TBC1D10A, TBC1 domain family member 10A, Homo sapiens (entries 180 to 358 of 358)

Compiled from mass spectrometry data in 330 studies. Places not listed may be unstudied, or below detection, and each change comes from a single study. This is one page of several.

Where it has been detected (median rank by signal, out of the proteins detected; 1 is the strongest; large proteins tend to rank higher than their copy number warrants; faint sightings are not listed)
* mobilized peripheral blood CD34+ cells: #4900 of 8300 (1 study)
* Hep3B2.1-7 cells: #4400 of 6600 (1 study)
* liver endothelial cells: #5000 of 8400 (1 study)
* pancreatic neuroendocrine neoplasm: #4600 of 7000 (1 study)
* Flp-In T-REx 293 cells: #5000 of 8300 (1 study)
* MIA PaCa-2 cells: #4600 of 7000 (3 studies, 3500 to 5100)
* QBI-293 cells: #4600 of 7000 (1 study)
* blood outgrowth endothelial cells: #5000 of 8300 (1 study)
* SW1990 cells: #4600 of 7000 (1 study)
* colon organoids: #4800 of 7500 (1 study)
* A549 cells: #5000 of 8000 (9 studies, middle half 4000 to 5200)
* exocrine pancreas: #4600 of 6700 (1 study)
* thoracic aorta: #4600 of 6800 (1 study)
* lung: #5500 of 9800 (2 studies, 4200 to 6900)
* medulloblastoma: #5100 of 8200 (1 study)
* TIG-3 cells: #4600 of 6700 (1 study)
* lung endothelial cells: #5200 of 8500 (1 study)
* medulloblastoma tumor: #5200 of 8300 (1 study)
* endothelial colony forming cells: #5200 of 8300 (1 study)
* gastric cancer cell lines: #4900 of 7500 (1 study)
* DLD-1 cells: #5500 of 9300 (2 studies, 4500 to 6400)
* PSN1 cells: #5400 of 8900 (1 study)
* embryonic stem cells: #5400 of 8900 (1 study)
* D283 Med cells: #5600 of 9600 (1 study)
* TEX cells: #4700 of 6800 (1 study)
* cardiac endothelial cells: #5300 of 8400 (1 study)
* A375 cells: #5300 of 8600 (2 studies, 4900 to 5800)
* pancreatic tumor: #5000 of 7600 (1 study)
* kidney endothelial cells: #5300 of 8500 (1 study)
* iPSC-derived neural cells: #5300 of 8300 (1 study)
* HT-29 cells: #5600 of 9100 (3 studies, 4600 to 5800)
* Huh7 cells: #5300 of 8200 (5 studies, 3600 to 5600)
* MV4-11 cells: #5400 of 8400 (2 studies, 4600 to 6100)
* NCI-H1568 cells: #5000 of 7200 (1 study)
* PANC-1 cells: #5400 of 8400 (1 study)
* BT-549 cells: #5200 of 7500 (1 study)
* glioma stem cells: #5600 of 8500 (2 studies, 4600 to 6700)
* aortic endothelial cells: #5700 of 8600 (1 study)
* OPM-2 cells: #5500 of 8100 (1 study)
* HepG2 cells: #5700 of 8700 (2 studies, 5300 to 6200)
* NCI-H929 cells: #5700 of 8500 (1 study)
* iPSC-derived dopaminergic neurons: #5800 of 8800 (1 study)
* SH-SY5Y cells: #6000 of 9400 (3 studies, 4800 to 6300)
* trophectoderm-like cells: #5800 of 8600 (1 study)
* LP-1 cells: #5700 of 8100 (1 study)
* JJN-3 cells: #5800 of 8400 (1 study)
* brain endothelial cells: #5900 of 8500 (1 study)
* HUVEC: #6100 of 8900 (2 studies, 5600 to 6500)
* colorectal tumor: #6600 of 10000 (1 study)

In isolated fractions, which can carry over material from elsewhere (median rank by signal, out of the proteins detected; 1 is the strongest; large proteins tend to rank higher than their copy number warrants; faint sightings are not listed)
* Jurkat cells, extracellular vesicles: #740 of 4100 (2 studies, 440 to 1000)
* plasma cells, cell surface: #700 of 3500 (1 study)
* nasal epithelial cells, mucus: #790 of 4000 (1 study)
* bronchial epithelial cells, mucus: #850 of 4000 (1 study)
* amniotic fluid, extracellular vesicles: #1000 of 4100 (2 studies, 620 to 1400)

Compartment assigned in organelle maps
* cytoplasm (UniProt gives cell projection and microvillus): MRC-5 cells, fibroblasts
* plasma membrane (UniProt gives cell projection and microvillus): MRC-5 cells, HEK293 cells, THP-1 cells

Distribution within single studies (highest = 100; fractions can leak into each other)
* HCC70 cells 100, SK-BR-3 cells 85, MCF7 cells 83, LCC2 cells 76, down to BT-549 cells 52
* HCC1419 cells 100, MDA-MB-157 cells 66, MCF7 cells 56, HCC1143 cells 55, down to CAL-51 cells 38
* SUM185PE cells 100, MDA-MB-453 cells 67, HCC1937 cells 48, MDA-MB-468 cells 47, down to HCC2157 cells 32
* embryoid bodies 100, foreskin fibroblasts 92, embryonic stem cells 57
* SK-MEL-1 cells 100, G-361 cells 65, SK-MEL-3 cells 56, SH-4 cells 46, down to A375 cells 30
* MOLT-13 cells 100, DND-41 cells 89, COG-LL-317 cells 88, RPMI-8402 cells 86, down to SEM cells 28
* CAL-33 cells 100, Jurkat cells 91, HEK293T cells 35, SK-N-AS cells 33
* HLF cells 100, SNU-387 cells 95, SNU-182 cells 68, PH5CH hepatocytes 64, down to HepG2 cells 20
* Jurkat cells 100, MCF7 cells 100, NCI-H1975 cells 67, LPS141 cells 39, down to BLM cells 17
* Jurkat cells 100, MCF7 cells 37, GAMG cells 31, LNCaP cells 17, down to HEK293 cells 2
* HLF cells 100, SNU-387 cells 95, SNU-182 cells 68, PH5CH cells 64, down to HepG2 cells 20
* NCI-H23 cells culture medium 100, NCI-H1975 cells culture medium 57, NCI-H1437 cells culture medium 35

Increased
* human 1BR3-hTERT immortalized fibroblasts | 6 Gy irradiation (48 h) vs untreated, in PBRM1 knockout cells | 1.3× (n=2)
* extracellular vesicles isolated from human amniotic fluid | term vs second trimester gestation | 1.9× (n=6)
* human ASC/TERT1 adipose-derived mesenchymal stem cells carrying an empty vector | osteogenic induction for 14 days vs growth medium (day 0), mock control cells | 1.5× (n=3)
* surgically resected breast tissue from patients with triple-negative breast cancer | triple-negative breast tumor vs matched adjacent non-tumor tissue | 1.6× (n=9)
* human Calu-3 cells | SARS-CoV-2 infection (24 h) vs mock | 1.3× (n=3)
* 10-week cortical organoids differentiated from human induced pluripotent stem cells vs human induced pluripotent stem cells (UCLiOO017-A-1 line) | cortical organoids (IDMA medium) vs undifferentiated iPSCs | 1.7× (n=3)
* cultured human cells | STM METTL3 inhibitor vs DMSO | 1.4× (n=4)
* embryoid bodies differentiated from human HS980 embryonic stem cells vs human HS980 embryonic stem cells | embryoid body differentiation vs undifferentiated stem cells | 1.7× (n=3)
* human HCCLM3 hepatocellular carcinoma cells | TGFB1 (10 ng/mL, 48 h) vs untreated | 1.7× (n=3)
* human HT-1080 fibrosarcoma cells | elesclomol with CuCl2 vs vehicle (DMSO) | 1.4× (n=3)
* human HT29 colorectal cancer cells | PHD2 and GSTP1 double knockout vs control | 1.5× (n=3)
* induced hepatocytes differentiated from human iPSCs in culture vs human induced pluripotent stem cells | induced hepatocytes vs iPSCs, both control | quantified only in iHep control (n=5)
* human hiPSC-derived Ngn2-induced neurons vs human hiPSCs | Ngn2-induced neurons (18 days) vs hiPSCs | 14× (n=2)
* H9 human embryonic stem cells differentiating into induced neurons by NGN2 induction | day 4 vs day 0 of neuronal differentiation | 1.3× (n=2)
* H9 human embryonic stem cells differentiating into induced neurons by NGN2 induction | day 6 vs day 0 of neuronal differentiation | 1.5× (n=2)
* H9 human embryonic stem cells differentiating into induced neurons by NGN2 induction | day 8 vs day 0 of neuronal differentiation | 1.7× (n=2)
* H9 human embryonic stem cells differentiating into induced neurons by NGN2 induction | day 10 vs day 0 of neuronal differentiation | 1.8× (n=2)
* H9 human embryonic stem cells differentiating into induced neurons by NGN2 induction | day 12 vs day 0 of neuronal differentiation | 1.9× (n=2)
* human iPSC-derived cells carrying doxycycline-inducible NGN2, cultured feeder-free | day 7 of neuronal induction vs undifferentiated iPSCs | 4.1× (n=3)
* human iPSC-derived cells carrying doxycycline-inducible NGN2, cultured feeder-free | day 14 of neuronal induction vs undifferentiated iPSCs | 5.4× (n=3)
* human iPSC-derived cardiomyocytes | day 60 vs day 5 of maturation, cTnC D65A mutant | 2.8× (n=3)
* human iPSC-derived endothelial cells vs human induced pluripotent stem cells | iPSC-derived endothelial cells (day 21) vs undifferentiated iPSCs | 6× (n=3)
* human induced pluripotent stem cells differentiated into keratinocytes in culture | day 17 of differentiation vs day 0 | 3.2× (n=5)
* human KOLF2.1J iPSCs differentiated into neurons in culture | day 28 of neuronal differentiation vs undifferentiated iPSCs | 2.7× (n=5)
* human Ff-I01 iPSCs differentiated into hepatocyte-like cells in 2D culture | day 4 of differentiation vs day 0 iPSCs | 2.7× (n=2)
* human Ff-I01 iPSCs differentiated into hepatocyte-like cells in 2D culture | day 7 of differentiation vs day 0 iPSCs | 4× (n=3)
* human Ff-I01 iPSCs differentiated into hepatocyte-like cells in 2D culture | day 9 of differentiation vs day 0 iPSCs | 4.1× (n=3)
* human Ff-I01 iPSCs differentiated into hepatocyte-like cells in 2D culture | day 11 of differentiation vs day 0 iPSCs | 4.5× (n=3); this study has 3 more such comparisons
* human jejunal enteroids derived from adult stem cells | apical-out suspension culture vs Matrigel culture, both in differentiation medium for 6 days | 2.1× (n=4)
* human K029A melanoma cells | pitavastatin (24 h) vs DMSO, in BRAF-inhibitor resistant cells | 1.4× (n=3)
* human K562 chronic myeloid leukemia cells and their imatinib-resistant derivative ImR | imatinib-resistant ImR vs parental K562, both drug-free | 1.7× (n=4)
* human LNCaP cells grown in charcoal-stripped serum medium | 10 nM R1881 vs ethanol vehicle | 2.2× (n=3)
* human MDA-MB-231 breast cancer cells | palbociclib (7 days) vs DMSO, in serum-containing medium | 1.9× (n=2)
* human MDA-MB-231 breast cancer cells | palbociclib (7 days) vs DMSO, serum-free medium for the last 24 h | 1.7× (n=3)
* human MIA PaCa-2 pancreatic cancer cells | hydroxychloroquine vs water control | quantified only in HCQ (n=3)
* pancreatic cells differentiated in vitro from human embryonic stem cell line HUES8 | day 59 duct-like organoids vs day 13 pancreatic progenitors | 1.6× (n=3)
* human PC-3 prostate cancer cells | long-term zinc treatment vs untreated | 2.1× (n=3)
* human ReNcell neural stem cells differentiated into neurons | day 3 vs day 0 of neuronal induction, 2D culture | 1.6× (n=2)
* human ReNcell neural stem cells differentiated into neurons | day 8 vs day 0 of neuronal induction, 2D culture | 1.6× (n=2)
* human ReNcell neural stem cells differentiated into neurons | day 18 vs day 0 of neuronal induction, 2D culture | 2× (n=2)
* human ReNcell neural stem cells differentiated into neurons | day 18 vs day 0 of neuronal induction, 3D culture | 1.9× (n=2)
* human SEM B-cell acute lymphoblastic leukemia cells carrying an auxin-inducible degron on CTCF | CTCF degradation by IAA (48 h) vs untreated | 1.3× (n=3)
* human SW1222 colorectal cancer cells | acidic pH 6.4 vs pH 7.4, both in hypoxia | 1.6× (n=3)
* human U251 glioblastoma cells under continuous temozolomide treatment | temozolomide for 3 days vs untreated | 1.5× (n=5)
* human UM-Chor1 chordoma cells expressing Cas9 | TBXT-inhibiting DARPin D4 vs control DARPin E3_5, both with non-targeting sgRNA | 1.8× (n=3)
* human UM-Chor1 chordoma cells expressing Cas9 | TBXT-inhibiting DARPin D4 vs control DARPin E3_5, both with IGFBP3 knockout | 1.6× (n=3)
* human WI-38 fibroblast cells | aging vs control | 1.6×

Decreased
* human 22Rv1 prostate cancer cells vs human RWPE-1 benign prostate epithelial cells | 22Rv1 prostate cancer cells vs benign RWPE-1 cells, both in MEM | 1.6× (n=3)
* primary B cells isolated from human peripheral blood and cultured | EBV infection (2 days) vs uninfected | 1.7× (n=3)
* primary B cells isolated from human peripheral blood and cultured | EBV infection (4 days) vs uninfected | 2× (n=3)
* primary B cells isolated from human peripheral blood and cultured | EBV infection (7 days) vs uninfected | 1.9× (n=3)
* primary B cells isolated from human peripheral blood and cultured | EBV infection (14 days) vs uninfected | 1.8× (n=3)
* primary B cells isolated from human peripheral blood and cultured | EBV infection (28 days) vs uninfected | 1.6× (n=3)
* FACS-sorted erythroid cells from in vitro differentiation of human CD34+ hematopoietic stem and progenitor cells | polychromatophilic stage vs late basophilic stage | 1.8× (n=4)
* human HCC827 lung adenocarcinoma cells | gefitinib-resistant HCC827/GR vs parental HCC827 | 5.5× (n=3)
* human HEK293T cells | MG132 vs DMSO in cysteine-free medium | 2.5× (n=4)
* human HFF-1 foreskin fibroblasts | HCMV infection (72 h) vs mock, in ZAP knockout cells | 3.9× (n=4)
* human induced pluripotent stem cells 201B7 vs human dermal fibroblasts HDF1388 in culture | iPSC 201B7 vs parental dermal fibroblasts | 2.4× (n=3)
* small extracellular vesicles from the supernatant of human iPSC-derived astrocytes | JC polyomavirus infection (day 21) vs mock infection | 1.7× (n=4)
* human K029A melanoma cells | chronic BRAF-inhibitor resistant vs parental, both DMSO-treated | 2.3× (n=3)
* human KM-12 colorectal cancer cells | 100 nM CG-428 (2 h) vs DMSO | 1.5× (n=3)
* human MDA-MB-231 breast cancer cells | actinomycin D (18 h) vs untreated | 1.7× (n=5)
* extracellular vesicles secreted by human MOLM-14 acute myeloid leukemia cells | 100 nM crenolanib vs DMSO control | 1.4× (n=3)
* extracellular vesicles secreted by human MOLM-14 acute myeloid leukemia cells | 10 nM crenolanib plus 50 nM HPI-1 vs DMSO control | 1.3× (n=3)
* monocyte-derived myeloid cells from healthy human blood donors | CAF-induced MDSC vs immature dendritic cells | 2.8× (n=3)
* in vitro differentiated human SGBS adipocytes | 10 µM TBBPA vs DMSO (8 days) | 1.7× (n=4)
* human SUM159 breast cancer cells | MZ1-resistant vs parental | 1.8× (n=4)
* tissue-engineered human veins | reconditioning with whole blood vs decellularized | 1.3× (n=15)

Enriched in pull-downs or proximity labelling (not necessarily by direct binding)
* streptavidin pull-downs from human 16HBE bronchial epithelial cells | CAR-BirA BioID vs control construct | quantified only in CAR-BirA (n=4)
* PhastID proximity-labeling streptavidin pull-downs from human A549 cells | wild-type KRAS PhastID pull-down vs no-bait control | 350× (n=3)
* PhastID proximity-labeling streptavidin pull-downs from human A549 cells | KRAS G12C PhastID pull-down vs no-bait control | 130× (n=3)
* PhastID proximity-labeling streptavidin pull-downs from human A549 cells | KRAS G12D PhastID pull-down vs no-bait control | 130× (n=3)
* PhastID proximity-labeling streptavidin pull-downs from human A549 cells | KRAS G12V PhastID pull-down vs no-bait control | 49× (n=3)
* GFP-Trap pull-downs from human HEK293 cells overexpressing EGFP-tagged constructs | EGFP-MAST1 truncation mast27 pull-down vs EGFP alone | quantified only in MAST1 trunc 27 (n=3)
* GFP-Trap pull-downs from human HEK293 cells overexpressing EGFP-tagged constructs | EGFP-MAST1 truncation mast116 pull-down vs EGFP alone | quantified only in MAST1 trunc 116 (n=3)
* GFP-Trap pull-downs from human HEK293 cells overexpressing EGFP-tagged constructs | EGFP-MAST1 truncation mast168 pull-down vs EGFP alone | quantified only in MAST1 trunc 168 (n=3)

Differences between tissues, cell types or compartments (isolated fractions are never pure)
* Homo sapiens A549 cells | late vs early endosomes, infected without amphotericin B | 2× lower (n=3)
* Homo sapiens | primary adipocytes vs stromal vascular fraction | 3.6× higher (n=7)
* Homo sapiens | foreskin fibroblasts vs HS980 embryonic stem cells | 1.6× higher (n=3)
* Homo sapiens | immortalized HCMEC/D3 cells vs primary HBMVEC | 2.3× higher (n=3)
* Homo sapiens | HepG2 cells vs PH5CH hepatocytes | 3.1× lower (n=3)
* extracellular vesicles from conditioned medium of human Jurkat cells | 30,000 g pellet vs 10,000 g pellet | 1.9× higher (n=3)
* extracellular vesicles from conditioned medium of human Jurkat cells | 100,000 g pellet vs 10,000 g pellet | 2.3× higher (n=3)
* Homo sapiens | islets vs exocrine tissue, non-pregnant | 1.6× higher (n=6)

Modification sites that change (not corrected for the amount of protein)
* S20 phosphorylation (Q9BXI6): human BL-2 Burkitt lymphoma cells | 30 min anti-IgM stimulation vs unstimulated, both with DMSO solvent | 1.5× higher (n=2)
* S383 phosphorylation (Q9BXI6): human cardiac myocytes (HCM) in culture | 10% serum (10 min) vs untreated | 3.9× lower (n=4)
* S383 phosphorylation (Q9BXI6): human NCI-H358 lung cancer cells | MRTX1257 (72 h) vs DMSO | 1.3× higher (n=4)
* S383 phosphorylation (Q9BXI6): human MCF7 breast cancer cells | tamoxifen-resistant (TAMR) vs parental, both serum-starved and unstimulated | 3.7× lower (n=3)
* S383 phosphorylation (Q9BXI6): human SW837 colorectal cancer cells | MRTX1257 (72 h) vs DMSO | 1.4× higher (n=4)
* S40 phosphorylation (Q9BXI6): human OVCAR5 ovarian cancer cells | cisplatin for 24 h vs untreated, V5-CT45 cells | 3.5× higher (n=4)
* S407 phosphorylation (Q9BXI6): human cardiac myocytes (HCM) in culture | 10% serum (10 min) vs untreated | 160× lower (n=4)
* S407 phosphorylation (Q9BXI6): human HMEC-1 microvascular endothelial cells | calcium ionophore-derived EVs (30 min) vs PBS | 1.6× lower (n=3)
* S407 phosphorylation (Q9BXI6): human Jurkat T cells | activation for 6 h vs unstimulated | 1.7× lower (n=3)
* S407 phosphorylation (Q9BXI6): human MDA-MB-231 breast cancer cells | 500 nM HSND80 (4 h) vs DMSO | 2.6× lower (n=4)
* S407 phosphorylation (Q9BXI6): human RPE1 epithelial cells | DYRK1B-SFB overexpression (doxycycline, 36 h) vs DYRK1B control line | 1.3× higher (n=2)
* S407 phosphorylation (Q9BXI6): differentiated human SGBS adipocytes at day 12 | 2 µM rosiglitazone vs solvent control | 3.7× higher (n=4)
* S407 phosphorylation (Q9BXI6): human pluripotent stem cells differentiating into cerebral organoids | 4 days vs 0 min of differentiation | 1.3× lower (n=4)
* S409 phosphorylation (Q9BXI6): differentiated human SGBS adipocytes at day 12 | 2 µM rosiglitazone vs solvent control | 3.4× higher (n=4)
* S409 phosphorylation (Q9BXI6): differentiated human SGBS adipocytes at day 12 vs human SGBS preadipocytes | differentiated adipocytes (solvent) vs preadipocytes | 2.4× higher (n=4)
* S409 phosphorylation (Q9BXI6): human skin-derived mast cells cultured from skin | SCF (8 min) vs untreated | 2.8× higher (n=3)
* S409 phosphorylation (Q9BXI6): human pluripotent stem cells differentiating into cerebral organoids | 8 days vs 0 min of differentiation | 1.5× lower (n=4)
* S421 phosphorylation (Q9BXI6): human PANC-1 pancreatic carcinoma cells | vvDD-IL2 vaccinia virus infection vs mock | 1.5× higher (n=4)
* S43 phosphorylation (Q9BXI6): human OVCAR5 ovarian cancer cells | cisplatin for 24 h vs untreated, V5-CT45 cells | 3× higher (n=4)
* S489 phosphorylation (Q9BXI6): human cardiac myocytes (HCM) in culture | 10% serum (10 min) vs untreated | 3.4× higher (n=4)
* S489 phosphorylation (Q9BXI6): human OVCAR5 ovarian cancer cells | cisplatin for 24 h vs untreated, V5 control cells | 1.8× lower (n=4)
* S489 phosphorylation (Q9BXI6): human OVCAR5 ovarian cancer cells | cisplatin for 24 h vs untreated, V5-CT45 cells | 2.4× lower (n=4)
* S497 phosphorylation (Q9BXI6): human RPE-1 retinal pigment epithelial cells | DYRK1A(WT)-SFB overexpression vs parental | 1.8× higher (n=4)
* S497 phosphorylation (Q9BXI6): human RPE-1 retinal pigment epithelial cells | kinase-dead DYRK1A(K188R)-SFB vs wild-type DYRK1A-SFB overexpression | 1.6× lower (n=4)
* S500 phosphorylation (Q9BXI6): human RPE-1 retinal pigment epithelial cells | DYRK1A(WT)-SFB overexpression vs parental | 1.3× higher (n=4)
* S500 phosphorylation (Q9BXI6): human RPE-1 retinal pigment epithelial cells | kinase-dead DYRK1A(K188R)-SFB vs wild-type DYRK1A-SFB overexpression | 1.6× lower (n=4)
* T499 phosphorylation (Q9BXI6): human RPE1 epithelial cells | DYRK1B-SFB overexpression (doxycycline, 36 h) vs DYRK1B control line | 1.4× higher (n=2)